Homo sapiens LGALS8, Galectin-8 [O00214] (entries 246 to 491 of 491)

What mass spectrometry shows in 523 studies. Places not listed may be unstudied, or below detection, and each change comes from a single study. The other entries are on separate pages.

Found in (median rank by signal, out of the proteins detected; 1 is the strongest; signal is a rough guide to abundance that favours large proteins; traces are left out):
• CA1 region of hippocampus [no. 3400 of 5300 (1 study)]
• memory T cells [no. 3500 of 5500 (1 study)]
• AC16 cells [no. 3800 of 6500 (2 studies, 3100 to 4600)]
• myotubes [no. 3300 of 4800 (1 study)]
• BT40 cells [no. 3200 of 4600 (1 study)]
• synovial membrane [no. 4000 of 7000 (1 study)]
• MRC-5 cells (Homo sapiens with Simian adenovirus Y25 with Severe acute respiratory syndrome coronavirus 2) [no. 3700 of 5900 (1 study)]
• foreskin fibroblasts [no. 4500 of 9000 (1 study)]
• adrenal gland [no. 4000 of 6900 (2 studies, 2900 to 5000)]
• SNU-423 cells [no. 3900 of 6600 (1 study)]
• pelvis bone marrow [no. 3500 of 5500 (1 study)]
• sperm [no. 3900 of 6800 (2 studies, 2700 to 5200)]
• entorhinal cortex [no. 3300 of 4800 (1 study)]
• induced neurons [no. 4300 of 8000 (2 studies, 4000 to 4600)]
• MRC-5 cells [no. 3700 of 5900 (1 study)]
• endothelial colony forming cells [no. 4400 of 8300 (1 study)]
• blood neutrophils [no. 3400 of 5000 (1 study)]
• lung tumor [no. 4000 of 6800 (2 studies, 3100 to 4800)]
• iPSC-derived midbrain progenitor cells [no. 4000 of 6700 (1 study)]
• HT-1080 cells [no. 4500 of 8500 (2 studies, 4200 to 4800)]
• lymphoma cell lines [no. 4700 of 9100 (1 study)]
• HMC3 cells [no. 4400 of 8100 (2 studies, 3200 to 5600)]
• MOLM-13 cells [no. 3700 of 5800 (3 studies, 950 to 4400)]
• AGS cells [no. 3500 of 5300 (3 studies, 3300 to 4000)]
• perirhinal cortex [no. 3400 of 4900 (1 study)]
• fibroblasts (Homo sapiens with human cytomegalovirus) [no. 4000 of 6600 (1 study)]
• substantia nigra [no. 3600 of 5200 (1 study)]
• thoracic aorta [no. 4100 of 6800 (1 study)]
• HEK293 cells [no. 4400 of 7800 (6 studies, 3600 to 5800)]
• CD8+ CAR-T cells [no. 4000 of 6400 (1 study)]
• anterior lens capsule [no. 3700 of 5500 (1 study)]
• hippocampus [no. 3700 of 5300 (1 study)]
• naive T cells [no. 3700 of 5400 (1 study)]
• vertebra bone marrow [no. 3700 of 5400 (1 study)]
• HFFF2 cells [no. 4100 of 6700 (1 study)]
• MM6 cells [no. 3900 of 5900 (1 study)]
• Jurkat cells [no. 4400 of 7500 (8 studies, middle half 4000 to 4900)]
• colorectal cancer organoids [no. 4100 of 6400 (1 study)]
• pelvis [no. 3800 of 5400 (1 study)]
• SH-SY5Y cells [no. 4800 of 8700 (5 studies, 3600 to 5800)]
• skin tumor [no. 4200 of 6500 (1 study)]
• A549 cells (Homo sapiens with Simian adenovirus Y25 with Severe acute respiratory syndrome coronavirus 2) [no. 4200 of 6400 (1 study)]
• astrocytes [no. 3900 of 5600 (1 study)]
• colon organoids [no. 4500 of 7500 (1 study)]
• PC-3 cells [no. 4800 of 8300 (2 studies, 4400 to 5100)]
• peripheral blood leukemia cells [no. 3900 of 5600 (1 study)]
• prostate cancer cells [no. 4800 of 8400 (2 studies, 3300 to 6300)]
• kidney tubulointerstitium [no. 4300 of 6800 (1 study)]
• Flp-In 293 cells [no. 4600 of 7700 (1 study)]
• glioma stem cells [no. 4900 of 8500 (2 studies, 3000 to 6800)]
• KM12C cells [no. 4300 of 6800 (1 study)]
• MCF7 and T47D cells [no. 4600 of 7400 (1 study)]
• pericytes [no. 4300 of 6500 (1 study)]
• osteosarcoma cells [no. 4500 of 7100 (1 study)]
• jejunal enterocytes [no. 4200 of 6200 (1 study)]
• colorectal tumor [no. 4800 of 8000 (2 studies, 3700 to 5900)]
• dermal microvascular endothelial cells [no. 4400 of 6700 (2 studies)]
• U251 cells [no. 4400 of 6600 (2 studies, 3600 to 5200)]
• mesenchymal stem cells [no. 4500 of 6900 (2 studies, 4000 to 5000)]
• MDA-MB-468 cells [no. 5700 of 11000 (1 study)]
• SK-MEL-147 cells [no. 4900 of 8000 (1 study)]
• SW1463 cells [no. 5100 of 8600 (1 study)]
• iPSC-derived neural cells [no. 5000 of 8300 (1 study)]
• pericytes (Homo sapiens with Severe acute respiratory syndrome coronavirus 2) [no. 4500 of 6500 (1 study)]
• pericytes (Homo sapiens with Human immunodeficiency virus 1 with Severe acute respiratory syndrome coronavirus 2) [no. 4500 of 6500 (1 study)]
• transplanted colon organoids [no. 4600 of 6700 (1 study)]
• embryoid bodies [no. 5300 of 9000 (1 study)]
• NCI-H1975 cells [no. 5000 of 7900 (1 study)]
• A549-hACE2 cells [no. 4600 of 6700 (1 study)]
• A549-hACE2 cells (Homo sapiens with Severe acute respiratory syndrome coronavirus 2) [no. 4600 of 6700 (1 study)]
• patient-derived tumoroids [no. 4600 of 6600 (1 study)]
• glioblastoma cells [no. 5300 of 8700 (2 studies, 4100 to 6500)]
• MM.1S cells [no. 4800 of 7100 (2 studies, 4000 to 5600)]
• iPSC-derived dopaminergic neurons [no. 5400 of 8800 (1 study)]
• SW1990 cells [no. 4900 of 7000 (1 study)]
• HAP1 cells [no. 5300 of 8000 (4 studies, 4600 to 6600)]
• GAMG cells [no. 5100 of 7400 (1 study)]
• BLM cells [no. 5300 of 7700 (1 study)]
• head and neck squamous cell carcinoma tumor [no. 5900 of 9200 (1 study)]
• T-REx-293 cells [no. 5900 of 8900 (1 study)]
• NCI-H929 cells [no. 5800 of 8500 (1 study)]
• embryonic stem cells [no. 6000 of 9000 (1 study)]
• Mast97 cells [no. 6000 of 8700 (1 study)]
• induced pluripotent stem cells [no. 6400 of 9600 (1 study)]
• SK-MEL-28 cells [no. 7500 of 11000 (1 study)]

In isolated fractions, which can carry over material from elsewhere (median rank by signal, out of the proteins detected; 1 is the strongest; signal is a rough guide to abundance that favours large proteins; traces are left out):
• A549 cells, late endosomes (Homo sapiens with Influenza A virus) [no. 430 of 7200 (1 study)]
• A549 cells, early endosomes (Homo sapiens with Influenza A virus) [no. 480 of 7400 (1 study)]
• glomerulus, extracellular matrix-enriched fraction [no. 210 of 1100 (1 study)]
• K562 cells, lysosomal insoluble fraction [no. 460 of 3600 (1 study)]
• N/TERT keratinocytes, cell surface [no. 510 of 2800 (1 study)]
• MCF10A cells, extracellular vesicles [no. 450 of 2100 (1 study)]
• iPSC-derived cardiac fibroblast matrix, decellularized extracellular matrix [no. 840 of 5700 (1 study)]
• PANC-1 cells, extracellular vesicles [no. 620 of 2500 (1 study)]
• nasal epithelial cells, mucus [no. 800 of 4000 (1 study)]
• bronchial epithelial cells, mucus [no. 940 of 4000 (1 study)]
• K562 cells, lysosomes [no. 960 of 3700 (1 study)]
• amniotic fluid, extracellular vesicles [no. 990 of 3400 (1 study)]
• neuroblastoma xenograft, plasma membrane [no. 1200 of 4400 (1 study)]
• angular gyrus, sarkosyl-insoluble fraction [no. 1900 of 7500 (1 study)]

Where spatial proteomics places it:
• plasma membrane (UniProt gives cytoplasmic vesicle and cytoplasm) [MRC-5 cells, fibroblasts, HFFF2 cells, U2OS cells, liver, SGBS adipocytes, CFBE41o- cells, A549 cells]

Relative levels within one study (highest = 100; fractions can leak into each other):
• esophagus cancer cell lines 100, upper aerodigestive tract cancer cell lines 93, central nervous system cancer cell lines 92, bone cancer cell lines 74, down to haematopoietic and lymphoid cancer cell lines 36
• SK-BR-3 cells 100, HCC1937 cells 87, LCC2 cells 82, HCC1954 cells 81, down to HCC1569 cells 33
• BT-20 cells 100, SUM149PT cells 96, HCC1419 cells 74, T47D cells 51, down to MDA-MB-157 cells 25
• MDA-MB-453 cells 100, MDA-MB-231 cells 37, HCC1937 cells 32, MDA-MB-468 cells 24, down to BT-549 cells 19
• RKO cells 100, HT-29 cells 29, induced pluripotent stem cells 18
• foreskin fibroblasts 100, embryoid bodies 67, embryonic stem cells 45
• foreskin fibroblasts 100, embryoid bodies 68, embryonic stem cells 45
• REH cells cell surface 100, TOM-1 cells cell surface 58, EBV B lymphoblastoid cells cell surface 18, RS4;11 cells cell surface 12
• U-937 cells 100, OCI-AML2 cells 78, SET-2 cells 74, OCI-AML5 cells 74, down to SD-1 cells 6
• COG-LL-355h cells 100, MHH-CALL-4 cells 94, MOLT-16 cells 74, RPMI-8402 cells 70, down to SEM cells 18
• TT cells 100, SU.86.86 cells 57, KYSE-270 cells 42
• RPE1 cells 100, U2OS cells 75, HCT116 cells 62, HEK293T cells 4
• K562 cells 100, LPS141 cells 96, MCF7 cells 89, A431 cells 84, down to SK-MEL-2 cells 14
• PANC-1 cells 100, MIA PaCa-2 cells 53, Panc 10.05 cells 39, HPAC cells 31, down to AsPC-1 cells 6
• NCI-H1437 cells culture medium 100, NCI-H1975 cells culture medium 35, NCI-H23 cells culture medium 18
• fractions of MDA-MB-231 cells: blebbisomes 100, motile vesicles 87, small extracellular vesicles 80, large extracellular vesicles 50

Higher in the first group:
• PeS-9 (4 µM, 48 h) vs DMSO vehicle [human 22Rv1 prostate cancer cells]: quantified only in PeS-9 48 h (n=3)
• 22Rv1 prostate cancer cells vs benign RWPE-1 cells, both in MEM [human 22Rv1 prostate cancer cells vs human RWPE-1 benign prostate epithelial cells]: 1.8-fold (n=3)
• riboflavin-deficient vs 1 µM riboflavin medium, 96 h [human A375 melanoma cells]: 1.5-fold (n=5)
• riboflavin-deficient vs 1 µM riboflavin medium, 144 h [human A375 melanoma cells]: 1.9-fold (n=5)
• NS1 G184R vs NS1 G184 virus (S103/I106 background) [human A549 cells]: 2-fold (n=6)
• NS1 G184R vs NS1 G184 virus (dsRNA-binding mutant, F103/M106 background) [human A549 cells]: 2.2-fold (n=6)
• influenza A virus infection (18 h) vs mock [human A549 cells]: 1.5-fold (n=3)
• EBV infection (2 days) vs uninfected [primary B cells isolated from human peripheral blood and cultured]: 1.3-fold (n=3)
• EBV infection (4 days) vs uninfected [primary B cells isolated from human peripheral blood and cultured]: 1.4-fold (n=3)
• EBV infection (7 days) vs uninfected [primary B cells isolated from human peripheral blood and cultured]: 1.4-fold (n=3)
• EBV infection (14 days) vs uninfected [primary B cells isolated from human peripheral blood and cultured]: 1.6-fold (n=3)
• TNFa-mix vs untreated [human Caco-2 cells]: 1.9-fold (n=6)
• 1% O2 vs 20% O2 for 7 days [primary human coronary artery endothelial cells cultured for 7 days]: 1.5-fold (n=5)
• cortical organoids (IDMA medium) vs undifferentiated iPSCs [10-week cortical organoids differentiated from human induced pluripotent stem cells vs human induced pluripotent stem cells (UCLiOO017-A-1 line)]: 2.4-fold (n=3)
• covalent PIN1 inhibitor CL41 vs DMSO [cultured human cells]: 2.1-fold (n=2)
• covalent PIN1 inhibitor CL71 vs DMSO [cultured human cells]: 1.8-fold (n=2)
• covalent PIN1 inhibitor CL74 vs DMSO [cultured human cells]: 1.4-fold (n=2)
• Torin plus ATR inhibitor vs Torin alone [cultured human cells (FamC set)]: 2-fold (n=4)
• Torin plus ATR inhibitor vs Torin alone [cultured human cells (FamB set)]: 1.6-fold (n=4)
• embryoid body differentiation vs undifferentiated stem cells [embryoid bodies differentiated from human H9 embryonic stem cells vs human H9 embryonic stem cells]: 1.5-fold (n=3)
• embryoid body differentiation vs undifferentiated stem cells [embryoid bodies differentiated from human HS980 embryonic stem cells vs human HS980 embryonic stem cells]: 1.5-fold (n=3)
• chloroquine vs untreated [human Hap1 cells]: 2.2-fold (n=2)
• chloroquine vs untreated, both DDI2 knockout [human Hap1 cells]: 2-fold (n=2)
• gefitinib-resistant HCC827/GR vs parental HCC827 [human HCC827 lung adenocarcinoma cells]: 2-fold (n=3)
• auxin-induced UPF1 depletion (24 h) vs DMSO [human HCT116 cells with auxin-inducible degron-tagged UPF1]: 1.7-fold (n=4)
• KRAS G13D vs wild-type KRAS expression [human HEK293 Flp-In T-REx cells with tetracycline-induced KRAS-APEX2 fusion]: 1.8-fold (n=3)
• AOX expression in COX6B1 knockout vs COX6B1 knockout [human HEK293 cells]: 2-fold (n=3)
• ATP5F1B knockout vs wild type [human HEK293 cells]: 1.7-fold (n=3)
• SDHA knockout vs control [human HEK293 cells]: 2.2-fold (n=3)
• HCMV infection (72 h) vs mock, in wild-type cells [human HFF-1 foreskin fibroblasts]: 2.1-fold (n=4)
• HCMV infection (48 h) vs mock, in ZAP knockout cells [human HFF-1 foreskin fibroblasts]: 2.3-fold (n=4)
• HCMV infection (72 h) vs mock, in ZAP knockout cells [human HFF-1 foreskin fibroblasts]: 1.6-fold (n=4)
• MG132 (from 2 h after infection) vs no MG132, in vaccinia virus infection at 12 h [human HFFF-TERT fibroblasts]: 1.3-fold (n=3)
• elesclomol with CuCl2 vs vehicle (DMSO) [human HT-1080 fibrosarcoma cells]: 1.6-fold (n=3)
• Ngn2-induced neurons (18 days) vs hiPSCs [human hiPSC-derived Ngn2-induced neurons vs human hiPSCs]: 2.5-fold (n=2)
• day 8 vs day 0 of neuronal differentiation [H9 human embryonic stem cells differentiating into induced neurons by NGN2 induction]: 1.5-fold (n=2)
• day 10 vs day 0 of neuronal differentiation [H9 human embryonic stem cells differentiating into induced neurons by NGN2 induction]: 1.4-fold (n=2)
• day 7 of neuronal induction vs undifferentiated iPSCs [human iPSC-derived cells carrying doxycycline-inducible NGN2, cultured feeder-free]: quantified only in Day 7 neurons (n=3)
• day 14 of neuronal induction vs undifferentiated iPSCs [human iPSC-derived cells carrying doxycycline-inducible NGN2, cultured feeder-free]: quantified only in Day 14 neurons (n=3)
• day 17 of differentiation vs day 0 [human induced pluripotent stem cells differentiated into keratinocytes in culture]: 3.1-fold (n=5)
• day 3 of neuronal differentiation vs undifferentiated iPSCs [human KOLF2.1J iPSCs differentiated into neurons in culture]: 1.8-fold (n=5)
• day 7 of neuronal differentiation vs undifferentiated iPSCs [human KOLF2.1J iPSCs differentiated into neurons in culture]: 2.5-fold (n=5)
• day 10 of neuronal differentiation vs undifferentiated iPSCs [human KOLF2.1J iPSCs differentiated into neurons in culture]: 2.1-fold (n=5)
• day 14 of neuronal differentiation vs undifferentiated iPSCs [human KOLF2.1J iPSCs differentiated into neurons in culture]: 2.2-fold (n=5); this study has 2 more such comparisons
• day 13 of differentiation vs day 0 iPSCs [human Ff-I01 iPSCs differentiated into hepatocyte-like cells in 2D culture]: 2.4-fold (n=3)
• day 17 of differentiation vs day 0 iPSCs [human Ff-I01 iPSCs differentiated into hepatocyte-like cells in 2D culture]: 3.8-fold (n=2)
• day 21 of differentiation vs day 0 iPSCs [human Ff-I01 iPSCs differentiated into hepatocyte-like cells in 2D culture]: 4.9-fold (n=3)
• erdafitinib-resistant vs parental [human JMSU1 bladder cancer cells]: 2.3-fold (n=3)
• chronic BRAF-inhibitor resistant vs parental, both DMSO-treated [human K029A melanoma cells]: 1.3-fold (n=3)
• MYLIP knockdown vs non-targeting control [lysosomes isolated by Lyso-IP from human K562 CRISPRi cells (total lysosomal extract)]: 1.4-fold (n=3)
• ATP6V1E1 knockdown vs non-targeting control [lysosomes isolated by Lyso-IP from human K562 CRISPRi cells (total lysosomal extract)]: 1.4-fold (n=3)
• hepatocellular carcinoma tumor vs adjacent non-tumor tissue [liver tissue from patients with hepatocellular carcinoma]: 1.6-fold (n=124)
• CL1-5 cell line vs CL1-0 cell line [membrane proteins from human lung adenocarcinoma cell lines]: quantified only in CL1-5 (n=3)
• M1 macrophages vs monocytes [monocyte-derived myeloid cells from healthy human blood donors vs monocytes from healthy human blood donors]: 3-fold (n=3)
• TGF-β1 (10 days) vs untreated [human MCF10A cells]: 1.6-fold (n=2)
• cisplatin-resistant vs cisplatin-sensitive [human MDA-MB-231 triple-negative breast cancer cells]: 1.9-fold (n=3)
• palbociclib (7 days) vs DMSO, in serum-containing medium [human MDA-MB-231 breast cancer cells]: 1.9-fold (n=2)
• palbociclib (7 days) vs DMSO, serum-free medium for the last 24 h [human MDA-MB-231 breast cancer cells]: 1.4-fold (n=3)
• formalin-fixed paraffin-embedded vs fresh frozen preservation [WHO grade I meningioma tumour tissue from patients]: 1.6-fold (n=8)
• CAF-induced MDSC vs immature dendritic cells [monocyte-derived myeloid cells from healthy human blood donors]: 1.5-fold (n=3)
• ATG9A knockout vs sgGAL4 control [human OVCAR-8 ovarian cancer cells]: 1.6-fold (n=3)
• RMC-7977 (168 h) vs DMSO [human PANC-1 pancreatic cancer cells]: 1.8-fold (n=3)
• day 59 duct-like organoids vs day 13 pancreatic progenitors [pancreatic cells differentiated in vitro from human embryonic stem cell line HUES8]: 1.8-fold (n=3)
• long-term zinc treatment vs untreated [human PC-3 prostate cancer cells]: 3.1-fold (n=3)
• cisplatin-induced drug-resistant cells vs parental [single human PC3 prostate cancer cells]: 3.1-fold (n=72)
• castration-resistant VCaP-CR vs hormone-naive VCaP tumours [orthotopic tumours from human VCaP prostate cancer cells grown in the prostate of male nude mice]: 2.9-fold (n=3)
• palbociclib alone (enlarged) vs palbociclib plus Torin1 for 6 days [human RPE1 cells arrested in G1 with palbociclib]: 1.4-fold (n=3)
• 10 µM TBBPS vs DMSO (4 days) [in vitro differentiated human SGBS adipocytes]: 1.5-fold (n=4)
• 10 µM TBBPA vs DMSO (8 days) [in vitro differentiated human SGBS adipocytes]: 1.5-fold (n=4)
• 10 µM TBBPS vs DMSO (8 days) [in vitro differentiated human SGBS adipocytes]: 1.5-fold (n=4)
• 10 µM TCBPS vs DMSO (8 days) [in vitro differentiated human SGBS adipocytes]: 1.9-fold (n=4)
• FGF10 for 72 h vs untreated, wild type [human T47D breast cancer cells]: 1.6-fold (n=3)
• heat-inactivated MVA (12 h) vs mock-infected (12 h) [PMA-differentiated human THP-1 macrophages]: 1.4-fold (n=2)
• PMA-differentiated M0 macrophages vs undifferentiated THP-1 monocytes [PMA-differentiated human THP-1 macrophages vs human THP-1 cells]: 1.7-fold (n=3)
• chloroquine vs untreated [small extracellular vesicles from human triple-negative breast cancer cells]: 1.5-fold (n=3)
• 2% DMSO vs N2B27 medium without DMSO [human naive pluripotent stem cells differentiated in 2D culture toward trophectoderm]: 4.1-fold
• H2O2 (60 min) vs untreated [chromatin fraction of human U2OS cells]: 1.6-fold (n=4)
• prostratin vs untreated [human U937 promonocytic cells]: 1.5-fold (n=3)

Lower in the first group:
• Torin vs DMSO [cultured human cells (FamC set)]: 1.4-fold (n=4)
• 5 µM FRB44 vs untreated [patient-derived GNS166 glioma stem cells cultured as adherent neural stem cell cultures]: 1.8-fold (n=4)
• 5 µM FRB56 vs untreated [patient-derived GNS166 glioma stem cells cultured as adherent neural stem cell cultures]: 2.3-fold (n=4)
• BRG1 knockout after 8 months vs early time point [human HCT116 colorectal cancer cells]: 2-fold (n=2)
• vaccinia virus 18 h vs 18 h mock [human HFFF-TERT fibroblasts]: 1.3-fold (n=3)
• venetoclax-azacitidine resistant subline vs parental [human HL-60 acute myeloid leukemia cells]: 1.6-fold (n=4)
• 25 µM mitragynine (24 h) vs DMSO vehicle [human HT-29 colorectal adenocarcinoma cells]: 1.5-fold (n=5)
• day 1 vs day 0 of neuronal differentiation [H9 human embryonic stem cells differentiating into induced neurons by NGN2 induction]: 1.7-fold (n=2)
• day 2 vs day 0 of neuronal differentiation [H9 human embryonic stem cells differentiating into induced neurons by NGN2 induction]: 1.4-fold (n=2)
• iPSC 201B7 vs parental dermal fibroblasts [human induced pluripotent stem cells 201B7 vs human dermal fibroblasts HDF1388 in culture]: quantified only in Fibroblasts (n=3)
• HSV-1 (MOI 0.1, 5 days) vs mock infection [human iPSC-derived (KOLF2.1J) neurons differentiated for 21 days]: 1.5-fold (n=3)
• day 4 of differentiation vs day 0 iPSCs [human Ff-I01 iPSCs differentiated into hepatocyte-like cells in 2D culture]: 2.9-fold (n=2)
• day 7 of differentiation vs day 0 iPSCs [human Ff-I01 iPSCs differentiated into hepatocyte-like cells in 2D culture]: 1.6-fold (n=3)
• 10 nM R1881 vs ethanol vehicle [human LNCaP cells grown in charcoal-stripped serum medium]: 1.6-fold (n=3)
• CD44 siRNA knockdown vs control [human MDA-MB-231 breast cancer cells]: 1.4-fold (n=3)
• IGF1 supplementation vs none, day 5 of differentiation [primary human myotubes differentiated in culture from skeletal muscle myoblasts in serum-free medium]: 1.5-fold (n=4)
• ALAS1 sgRNA vs scrambled sgRNA, 4 days after doxycycline [human OCI-AML3 acute myeloid leukemia cells with doxycycline-induced sgRNA expression]: 2.3-fold (n=4)
• RMC-7977 (24 h) vs DMSO [human PANC-1 pancreatic cancer cells]: 1.8-fold (n=3)
• 5 uM brequinar (7 days) vs DMSO [human PaTu-8902 pancreatic cancer cells]: 1.5-fold (n=3)
• PC3 prostate cancer cells vs benign RWPE-1 cells, both in MEM [human PC3 prostate cancer cells vs human RWPE-1 benign prostate epithelial cells]: 1.5-fold (n=3)
• BCH-HSP-C01 vs DMSO vehicle, in AP4B1 wild type cells [retinoic acid-differentiated human SH-SY5Y neuroblastoma cells]: 3.6-fold (n=6)
• BCH-HSP-C01 vs DMSO vehicle, in AP4B1 knockout cells [retinoic acid-differentiated human SH-SY5Y neuroblastoma cells]: 3.5-fold (n=6)
• MVA infection (12 h) vs mock-infected (12 h) [PMA-differentiated human THP-1 macrophages]: 1.4-fold (n=2)
• MVA infection with cytosine arabinoside (12 h) vs mock-infected (12 h) [PMA-differentiated human THP-1 macrophages]: 1.3-fold (n=2)
• TBXT-inhibiting DARPin D4 vs control DARPin E3_5, both with non-targeting sgRNA [human UM-Chor1 chordoma cells expressing Cas9]: 1.6-fold (n=3)
• TBXT-inhibiting DARPin D4 vs control DARPin E3_5, both with IGFBP3 knockout [human UM-Chor1 chordoma cells expressing Cas9]: 1.9-fold (n=3)

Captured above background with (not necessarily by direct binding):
• CLN3-HA pull-down in complete medium vs control pull-down [anti-HA immunoprecipitates from human ARPE19 cells with doxycycline-inducible CLN3-HA]: quantified only in CLN3 basal (n=3)
• CLN3-HA pull-down under starvation vs control pull-down [anti-HA immunoprecipitates from human ARPE19 cells with doxycycline-inducible CLN3-HA]: quantified only in CLN3 starved (n=3)
• anti-PD-L1 proximity biotinylation pull-down vs IgG1 isotype control [streptavidin pull-downs of surface proximity-biotinylated proteins from human BLM melanoma cells]: 4.2-fold (n=3)
• StcE E447D pull-down vs unenriched lysate [StcE E447D mucin pull-downs from human Capan-2 pancreatic cancer cell lysate vs human Capan-2 pancreatic cancer cell lysate]: 3200-fold (n=3)
• CD47 pull-down vs control vector [anti-HA pull-downs from human glioblastoma cells]: quantified only in CD47 full length (n=3)
• SLC12A6 pull-down vs GFP-SH control pull-down [Strep-Tactin pull-downs from human HEK293 cells with doxycycline-induced tagged protein expression]: quantified only in SLC12A6 bait (n=2)
• StcE E447D pull-down vs unenriched lysate [StcE E447D mucin pull-downs from human K562 leukemia cell lysate vs human K562 leukemia cell lysate]: 110-fold (n=3)
• galectin-9 IP vs isotype IgG IP [anti-galectin-9 immunoprecipitates from human monocyte-derived dendritic cells vs anti-IgG isotype control immunoprecipitates from human monocyte-derived dendritic cells]: quantified only in Gal9 IP (n=3)
• MSLN immunoprecipitation in wild-type vs MSLN knockout cells [anti-mesothelin immunoprecipitates from human NOMO-1 acute myeloid leukemia cells]: 9.7-fold (n=5)
• StcE E447D pull-down vs unenriched lysate [StcE E447D mucin pull-downs from human OVCAR-3 ovarian cancer cell lysate vs human OVCAR-3 ovarian cancer cell lysate]: 200-fold (n=3)
• G3BP1-APEX vs NES-APEX pull-down, both with DMSO and arsenate stress [streptavidin pull-downs of APEX-biotinylated proteins from tetracycline-induced human U2OS cells under sodium arsenate stress]: 2.3-fold (n=3)

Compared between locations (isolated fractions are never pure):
• primary adipocytes vs stromal vascular fraction [Homo sapiens]: 5.7-fold higher (n=7)
• blood outgrowth endothelial cells vs umbilical vein endothelial cells, both untreated [Homo sapiens]: 1.7-fold lower (n=3)
• membrane/organelle fraction vs cytosol, resting cells [Homo sapiens CD4+ T cells]: 2.3-fold higher (n=3)
• foreskin fibroblasts vs H9 embryonic stem cells [Homo sapiens]: 2.2-fold higher (n=3)
• foreskin fibroblasts vs HS980 embryonic stem cells [Homo sapiens]: 2.2-fold higher (n=3)
• nuclear vs cytoplasmic fraction, mock-infected [Homo sapiens foreskin fibroblasts]: 7.8-fold higher (n=3)
• plasma membrane vs crude membrane in HBMEC/ciB cells [Homo sapiens HBMEC/ciB cells]: 1.6-fold higher (n=3)
• plasma membrane vs crude membrane in hCMEC/D3 cells [Homo sapiens hCMEC/D3 cells]: 1.5-fold higher (n=3)
• HCT116 vs HCT15 cells, both with BSA vehicle [Homo sapiens]: 2.9-fold lower (n=6)
• hepatic stellate cells vs hepatocytes [Homo sapiens]: 5.9-fold higher (n=3)
• HepG2 cells vs PH5CH hepatocytes [Homo sapiens]: 3.6-fold higher (n=3)
• 100,000 g pellet vs 10,000 g pellet [extracellular vesicles from conditioned medium of human Jurkat cells]: 1.8-fold higher (n=3)
• RKO cells vs iPSCs [Homo sapiens]: 5.4-fold higher (n=3)

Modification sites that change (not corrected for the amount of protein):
• K224 ubiquitylation (GlyGly on lysine) (O00214): atrial fibrillation vs sinus rhythm [left atrial appendage tissue of patients undergoing cardiac valve surgery]: 1.9-fold higher (n=3)
• K98 GlyGly(K) remnant of ubiquitin and ISG15 conjugation (O00214): ISG15 knockdown vs control [lipid droplets isolated from oleic acid-treated, Mycobacterium tuberculosis-infected human THP-1 macrophages]: 3-fold lower (n=3)